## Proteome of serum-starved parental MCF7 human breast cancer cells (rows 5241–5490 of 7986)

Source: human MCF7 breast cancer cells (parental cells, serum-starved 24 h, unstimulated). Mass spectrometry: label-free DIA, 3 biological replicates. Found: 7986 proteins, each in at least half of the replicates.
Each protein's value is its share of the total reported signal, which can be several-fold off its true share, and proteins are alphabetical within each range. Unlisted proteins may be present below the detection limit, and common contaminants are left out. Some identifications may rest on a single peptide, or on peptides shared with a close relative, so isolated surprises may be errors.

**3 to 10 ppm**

| gene | accession | protein name |
| --- | --- | --- |
| ACOT2 | P49753 | Acyl-coenzyme A thioesterase 2, mitochondrial |
| ACTR8 | Q9H981 | Actin-related protein 8 |
| ADAM17 | P78536 | Disintegrin and metalloproteinase domain-containing protein 17 |
| AGPAT2 | O15120 | 1-acyl-sn-glycerol-3-phosphate acyltransferase beta |
| AHCYL2 | Q96HN2 | Adenosylhomocysteinase 3 |
| AIRIM | Q9NX04 | AFG2-interacting ribosome maturation factor |
| AMBRA1 | Q9C0C7 | Activating molecule in BECN1-regulated autophagy protein 1 |
| ANKRD27 | Q96NW4 | Ankyrin repeat domain-containing protein 27 |
| AP4S1 | Q9Y587 | AP-4 complex subunit sigma-1 |
| ARHGEF12 | Q9NZN5 | Rho guanine nucleotide exchange factor 12 |
| ARL2BP | Q9Y2Y0 | ADP-ribosylation factor-like protein 2-binding protein |
| ARSD | P51689 | Arylsulfatase D |
| ARVCF | O00192 | Splicing regulator ARVCF |
| ATR | Q13535 | Serine/threonine-protein kinase ATR |
| BAK1 | Q16611 | Bcl-2 homologous antagonist/killer |
| BANP | Q8N9N5 | Protein BANP |
| BLOC1S6 | Q9UL45 | Biogenesis of lysosome-related organelles complex 1 subunit 6 |
| BLTP2 | Q14667 | Bridge-like lipid transfer protein family member 2 |
| BRAP | Q7Z569 | BRCA1-associated protein |
| BRWD1 | Q9NSI6 | Bromodomain and WD repeat-containing protein 1 |
| C19orf25 | Q9UFG5 | UPF0449 protein C19orf25 |
| C19orf47 | Q8N9M1 | Uncharacterized protein C19orf47 |
| C9orf78 | Q9NZ63 | Splicing factor C9orf78 |
| CCDC134 | Q9H6E4 | Coiled-coil domain-containing protein 134 |
| CCNT1 | O60563 | Cyclin-T1 |
| CENPH | Q9H3R5 | Centromere protein H |
| CEP55 | Q53EZ4 | Centrosomal protein of 55 kDa |
| CETN3 | O15182 | Centrin-3 |
| CHID1 | Q9BWS9 | Chitinase domain-containing protein 1 |
| CHKA | P35790 | Choline kinase alpha |
| CIB1 | Q99828 | Calcium and integrin-binding protein 1 |
| CKAP2 | Q8WWK9 | Cytoskeleton-associated protein 2 |
| CLN5 | O75503 | Bis(monoacylglycero)phosphate synthase CLN5 |
| CLU | P10909 | Clusterin |
| CRELD1 | Q96HD1 | Protein disulfide isomerase CRELD1 |
| CTIF | O43310 | CBP80/20-dependent translation initiation factor |
| CTSH | P09668 | Pro-cathepsin H |
| CUEDC2 | Q9H467 | CUE domain-containing protein 2 |
| CUX2 | O14529 | Homeobox protein cut-like 2 |
| DCHS2 | Q6V1P9 | Protocadherin-23 |
| DCLK1 | O15075 | Serine/threonine-protein kinase DCLK1 |
| DDA1 | Q9BW61 | DET1- and DDB1-associated protein 1 |
| DHRS1 | Q96LJ7 | Dehydrogenase/reductase SDR family member 1 |
| DNAJC15 | Q9Y5T4 | DnaJ homolog subfamily C member 15 |
| DNALI1 | O14645 | Axonemal dynein light intermediate polypeptide 1 |
| DSG2 | Q14126 | Desmoglein-2 |
| ELOVL1 | Q9BW60 | Very long chain fatty acid elongase 1 |
| EML2 | O95834 | Echinoderm microtubule-associated protein-like 2 |
| EPHX2 | P34913 | Bifunctional epoxide hydrolase 2 |
| ERG28 | Q9UKR5 | Ergosterol biosynthetic protein 28 homolog |
| EXOC6B | Q9Y2D4 | Exocyst complex component 6B |
| EYA3 | Q99504 | Protein phosphatase EYA3 |
| EZH2 | Q15910 | Histone-lysine N-methyltransferase EZH2 |
| FAM185A | Q8N0U4 | Protein FAM185A |
| FAM234B | A2RU67 | Protein FAM234B |
| FAM76B | Q5HYJ3 | Protein FAM76B |
| FBXL6 | Q8N531 | F-box/LRR-repeat protein 6 |
| FBXO21 | O94952 | F-box only protein 21 |
| FBXO9 | Q9UK97 | F-box only protein 9 |
| FCHO2 | Q0JRZ9 | F-BAR domain only protein 2 |
| FHL3 | Q13643 | Four and a half LIM domains protein 3 |
| FNDC3B | Q53EP0 | Fibronectin type III domain-containing protein 3B |
| FSD1 | Q9BTV5 | Fibronectin type III and SPRY domain-containing protein 1 |
| GDE1 | Q9NZC3 | Glycerophosphodiester phosphodiesterase 1 |
| GLCE | O94923 | D-glucuronyl C5-epimerase |
| GNG12 | Q9UBI6 | Guanine nucleotide-binding protein G(I)/G(S)/G(O) subunit gamma-12 |
| GPATCH1 | Q9BRR8 | G patch domain-containing protein 1 |
| GPATCH11 | Q8N954 | G patch domain-containing protein 11 |
| GPT2 | Q8TD30 | Alanine aminotransferase 2 |
| GRHL1 | Q9NZI5 | Grainyhead-like protein 1 homolog |
| GTF2H3 | Q13889 | General transcription factor IIH subunit 3 |
| GTF2IRD1 | Q9UHL9 | General transcription factor II-I repeat domain-containing protein 1 |
| GTF3C6 | Q969F1 | General transcription factor 3C polypeptide 6 |
| GTPBP8 | Q8N3Z3 | GTP-binding protein 8 |
| HAUS1 | Q96CS2 | HAUS augmin-like complex subunit 1 |
| HAUS5 | O94927 | HAUS augmin-like complex subunit 5 |
| HAUS6 | Q7Z4H7 | HAUS augmin-like complex subunit 6 |
| HEMK2 | Q9Y5N5 | Methyltransferase HEMK2 |
| HLCS | P50747 | Biotin--protein ligase |
| HMGCR | P04035 | 3-hydroxy-3-methylglutaryl-coenzyme A reductase |
| HOOK3 | Q86VS8 | Protein Hook homolog 3 |
| ICA1 | Q05084 | Islet cell autoantigen 1 |
| IFT22 | Q9H7X7 | Intraflagellar transport protein 22 homolog |
| IQGAP2 | Q13576 | Ras GTPase-activating-like protein IQGAP2 |
| IQSEC1 | Q6DN90 | IQ motif and SEC7 domain-containing protein 1 |
| ITM2B | Q9Y287 | Integral membrane protein 2B |
| JADE3 | Q92613 | Protein Jade-3 |
| JUND | P17535 | Transcription factor JunD |
| KAT5 | Q92993 | Histone acetyltransferase KAT5 |
| KDM5C | P41229 | Lysine-specific demethylase 5C |
| KIAA1191 | Q96A73 | Putative monooxygenase p33MONOX |
| KLC4 | Q9NSK0 | Kinesin light chain 4 |
| KLHL36 | Q8N4N3 | Kelch-like protein 36 |
| KMT2A | Q03164 | Histone-lysine N-methyltransferase 2A |
| LOC400499 | A0A8Q3SIG1 | Vitellogenin domain-containing protein |
| LYRM2 | Q9NU23 | LYR motif-containing protein 2 |
| MALT1 | Q9UDY8 | Mucosa-associated lymphoid tissue lymphoma translocation protein 1 |
| MAN2C1 | Q9NTJ4 | Alpha-mannosidase 2C1 |
| MAP1S | Q66K74 | Microtubule-associated protein 1S |
| MAP2 | P11137 | Microtubule-associated protein 2 |
| MAP2K6 | P52564 | Dual specificity mitogen-activated protein kinase kinase 6 |
| MBD4 | O95243 | Methyl-CpG-binding domain protein 4 |
| MED22 | Q15528 | Mediator of RNA polymerase II transcription subunit 22 |
| METTL15 | A6NJ78 | 12S rRNA N(4)-cytidine methyltransferase METTL15 |
| MID1IP1 | Q9NPA3 | Mid1-interacting protein 1 |
| MKLN1 | Q9UL63 | Muskelin |
| MSX2 | P35548 | Homeobox protein MSX-2 |
| MTFR1L | Q9H019 | Mitochondrial fission regulator 1-like |
| MTM1 | Q13496 | Myotubularin |
| MYADM | Q96S97 | Myeloid-associated differentiation marker |
| MYO1E | Q12965 | Unconventional myosin-Ie |
| NAA40 | Q86UY6 | N-alpha-acetyltransferase 40 |
| NADK | O95544 | NAD kinase |
| NANP | Q8TBE9 | N-acylneuraminate-9-phosphatase |
| NARF | Q9UHQ1 | Nuclear prelamin A recognition factor |
| NCAPH2 | Q6IBW4 | Condensin-2 complex subunit H2 |
| NDST1 | P52848 | Bifunctional heparan sulfate N-deacetylase/N-sulfotransferase 1 |
| NDUFA1 | O15239 | NADH dehydrogenase [ubiquinone] 1 alpha subcomplex subunit 1 |
| NDUFAF7 | Q7L592 | Protein arginine methyltransferase NDUFAF7, mitochondrial |
| NDUFV3 | P56181 | NADH dehydrogenase [ubiquinone] flavoprotein 3, mitochondrial |
| NEDD1 | Q8NHV4 | Protein NEDD1 |
| NEIL2 | Q969S2 | Endonuclease 8-like 2 |
| NEPRO | Q6NW34 | Nucleolus and neural progenitor protein |
| NGLY1 | Q96IV0 | Peptide-N(4)-(N-acetyl-beta-glucosaminyl)asparagine amidase |
| NME7 | Q9Y5B8 | Nucleoside diphosphate kinase homolog 7 |
| NMI | Q13287 | N-myc-interactor |
| NMNAT1 | Q9HAN9 | Nicotinamide/nicotinic acid mononucleotide adenylyltransferase 1 |
| NOTCH2 | Q04721 | Neurogenic locus notch homolog protein 2 |
| NR3C1 | P04150 | Glucocorticoid receptor |
| NSD2 | O96028 | Histone-lysine N-methyltransferase NSD2 |
| NSRP1 | Q9H0G5 | Nuclear speckle splicing regulatory protein 1 |
| NTAN1 | Q96AB6 | Protein N-terminal asparagine amidohydrolase |
| NUFIP1 | Q9UHK0 | FMR1-interacting protein NUFIP1 |
| OR1M1 | Q8NGA1 | Olfactory receptor 1M1 |
| OSBPL10 | Q9BXB5 | Oxysterol-binding protein-related protein 10 |
| OSBPL1A | Q9BXW6 | Oxysterol-binding protein-related protein 1 |
| PACS2 | Q86VP3 | Phosphofurin acidic cluster sorting protein 2 |
| PANK4 | Q9NVE7 | 4'-phosphopantetheine phosphatase |
| PARVB | Q9HBI1 | Beta-parvin |
| PCGF6 | Q9BYE7 | Polycomb group RING finger protein 6 |
| PGGT1B | P53609 | Geranylgeranyl transferase type-1 subunit beta |
| PHF10 | Q8WUB8 | PHD finger protein 10 |
| PHF21A | Q96BD5 | PHD finger protein 21A |
| PHKA2 | P46019 | Phosphorylase b kinase regulatory subunit alpha, liver isoform |
| PHLDA2 | Q53GA4 | Pleckstrin homology-like domain family A member 2 |
| PIK3R1 | P27986 | Phosphatidylinositol 3-kinase regulatory subunit alpha |
| PIMREG | Q9BSJ6 | Protein PIMREG |
| PLCB1 | Q9NQ66 | 1-phosphatidylinositol 4,5-bisphosphate phosphodiesterase beta-1 |
| PLD2 | O14939 | Phospholipase D2 |
| PODXL2 | Q9NZ53 | Podocalyxin-like protein 2 |
| POLL | Q9UGP5 | DNA polymerase lambda |
| POLR1F | Q3B726 | DNA-directed RNA polymerase I subunit RPA43 |
| POLR3E | Q9NVU0 | DNA-directed RNA polymerase III subunit RPC5 |
| POMT1 | Q9Y6A1 | Protein O-mannosyl-transferase 1 |
| PRKAB2 | O43741 | 5'-AMP-activated protein kinase subunit beta-2 |
| PRR36 | Q9H6K5 | Proline-rich protein 36 |
| PRXL2B | Q8TBF2 | Prostamide/prostaglandin F synthase |
| PSMB10 | P40306 | Proteasome subunit beta type-10 |
| PSME3IP1 | Q9GZU8 | PSME3-interacting protein |
| PTPRD | P23468 | Receptor-type tyrosine-protein phosphatase delta |
| RAB5IF | Q9BUV8 | GEL complex subunit OPTI |
| RABGAP1L | Q5R372 | Rab GTPase-activating protein 1-like |
| RAD17 | O75943 | Cell cycle checkpoint protein RAD17 |
| RAD51 | Q06609 | DNA repair protein RAD51 homolog 1 |
| RAMAC | Q9BTL3 | RNA guanine-N7 methyltransferase activating subunit |
| RAVER2 | Q9HCJ3 | Ribonucleoprotein PTB-binding 2 |
| RHBDD2 | Q6NTF9 | Rhomboid domain-containing protein 2 |
| RINT1 | Q6NUQ1 | RAD50-interacting protein 1 |
| RNF169 | Q8NCN4 | E3 ubiquitin-protein ligase RNF169 |
| RNF25 | Q96BH1 | E3 ubiquitin-protein ligase RNF25 |
| ROBO1 | Q9Y6N7 | Roundabout homolog 1 |
| RPAP1 | Q9BWH6 | RNA polymerase II-associated protein 1 |
| RRN3 | Q9NYV6 | RNA polymerase I-specific transcription initiation factor RRN3 |
| RRP36 | Q96EU6 | Ribosomal RNA processing protein 36 homolog |
| RSBN1L | Q6PCB5 | Lysine-specific demethylase RSBN1L |
| SCAP | Q12770 | Sterol regulatory element-binding protein cleavage-activating protein |
| SETMAR | Q53H47 | Histone-lysine N-methyltransferase SETMAR |
| SH3PXD2B | A1X283 | SH3 and PX domain-containing protein 2B |
| SHARPIN | Q9H0F6 | Sharpin |
| SIGMAR1 | Q99720 | Sigma non-opioid intracellular receptor 1 |
| SLC19A2 | O60779 | Thiamine transporter 1 |
| SLC25A25 | Q6KCM7 | Mitochondrial adenyl nucleotide antiporter SLC25A25 |
| SLC30A6 | Q6NXT4 | Zinc transporter 6 |
| SLC30A9 | Q6PML9 | Proton-coupled zinc antiporter SLC30A9, mitochondrial |
| SLC35A1 | P78382 | CMP-sialic acid transporter |
| SLC35A2 | P78381 | UDP-galactose translocator |
| SMAD5 | Q99717 | Mothers against decapentaplegic homolog 5 |
| SMARCA1 | P28370 | SWI/SNF-related matrix-associated actin-dependent regulator of chromatin subfamily A member 1 |
| SMG1 | Q96Q15 | Serine/threonine-protein kinase SMG1 |
| SMUG1 | Q53HV7 | Single-strand selective monofunctional uracil DNA glycosylase |
| SNX33 | Q8WV41 | Sorting nexin-33 |
| SPATA20 | Q8TB22 | Spermatogenesis-associated protein 20 |
| SPECC1 | Q5M775 | Cytospin-B |
| SPIN1 | Q9Y657 | Spindlin-1 |
| SPINDOC | Q9BUA3 | Spindlin interactor and repressor of chromatin-binding protein |
| STEEP1 | Q9H5V9 | STING ER exit protein |
| SYNJ1 | O43426 | Synaptojanin-1 |
| TADA2B | Q86TJ2 | Transcriptional adapter 2-beta |
| TAF5L | O75529 | TAF5-like RNA polymerase II p300/CBP-associated factor-associated factor 65 kDa subunit 5L |
| TAF8 | Q7Z7C8 | Transcription initiation factor TFIID subunit 8 |
| TARBP2 | Q15633 | RISC-loading complex subunit TARBP2 |
| TBC1D13 | Q9NVG8 | TBC1 domain family member 13 |
| TBC1D2B | Q9UPU7 | TBC1 domain family member 2B |
| TBC1D9 | Q6ZT07 | TBC1 domain family member 9 |
| TGFB1 | P01137 | Transforming growth factor beta-1 proprotein |
| TGFBRAP1 | Q8WUH2 | Transforming growth factor-beta receptor-associated protein 1 |
| THEM4 | Q5T1C6 | Acyl-coenzyme A thioesterase THEM4 |
| TIMM17A | Q99595 | Mitochondrial import inner membrane translocase subunit Tim17-A |
| TMEM168 | Q9H0V1 | Transmembrane protein 168 |
| TMEM259 | Q4ZIN3 | Membralin |
| TMEM260 | Q9NX78 | Protein O-mannosyl-transferase TMEM260 |
| TMEM38B | Q9NVV0 | Trimeric intracellular cation channel type B |
| TMEM41B | Q5BJD5 | Transmembrane protein 41B |
| TMEM59 | Q9BXS4 | Transmembrane protein 59 |
| TMEM68 | Q96MH6 | DGAT1/2-independent enzyme synthesizing storage lipids |
| TOR1B | O14657 | Torsin-1B |
| TRABD | Q9H4I3 | TraB domain-containing protein |
| TRAFD1 | O14545 | TRAF-type zinc finger domain-containing protein 1 |
| TRIM59 | Q8IWR1 | Tripartite motif-containing protein 59 |
| TRMT61B | Q9BVS5 | tRNA (adenine(58)-N(1))-methyltransferase, mitochondrial |
| TUSC3 | Q13454 | Dolichyl-diphosphooligosaccharide--protein glycosyltransferase subunit TUSC3 |
| UBIAD1 | Q9Y5Z9 | UbiA prenyltransferase domain-containing protein 1 |
| UBR1 | Q8IWV7 | E3 ubiquitin-protein ligase UBR1 |
| UHRF2 | Q96PU4 | E3 ubiquitin-protein ligase UHRF2 |
| UPK3BL1/UPK3BL2 | B0FP48 | Uroplakin-3b-like protein 1 |
| UQCC4 | Q4G0I0 | Ubiquinol-cytochrome c reductase complex assembly factor 4 |
| USE1 | Q9NZ43 | Vesicle transport protein USE1 |
| USP4 | Q13107 | Ubiquitin carboxyl-terminal hydrolase 4 |
| VHL | P40337 | von Hippel-Lindau disease tumor suppressor |
| WDR20 | Q8TBZ3 | WD repeat-containing protein 20 |
| WDR47 | O94967 | WD repeat-containing protein 47 |
| WDR54 | Q9H977 | WD repeat-containing protein 54 |
| WDR91 | A4D1P6 | WD repeat-containing protein 91 |
| WWOX | Q9NZC7 | WW domain-containing oxidoreductase |
| YIF1B | Q5BJH7 | Protein YIF1B |
| ZCCHC17 | Q9NP64 | Zinc finger CCHC domain-containing protein 17 |
| ZDHHC13 | Q8IUH4 | Palmitoyltransferase ZDHHC13 |
| ZDHHC5 | Q9C0B5 | Palmitoyltransferase ZDHHC5 |
| ZFYVE21 | Q9BQ24 | Zinc finger FYVE domain-containing protein 21 |
| ZNF143 | P52747 | Zinc finger protein 143 |
| ZNF185 | O15231 | Zinc finger protein 185 |
| ZNF280C | Q8ND82 | Zinc finger protein 280C |
| ZNF318 | Q5VUA4 | Zinc finger protein 318 |
| ZNF362 | Q5T0B9 | Zinc finger protein 362 |
| ZNF574 | Q6ZN55 | Zinc finger protein 574 |
| ZNF800 | Q2TB10 | Zinc finger protein 800 |
| ZNHIT3 | Q15649 | Zinc finger HIT domain-containing protein 3 |
| ZNRF1 | Q8ND25 | E3 ubiquitin-protein ligase ZNRF1 |
| ZNRF2 | Q8NHG8 | E3 ubiquitin-protein ligase ZNRF2 |
| ZWINT | O95229 | Outer kinetochore KNL1 complex subunit ZWINT |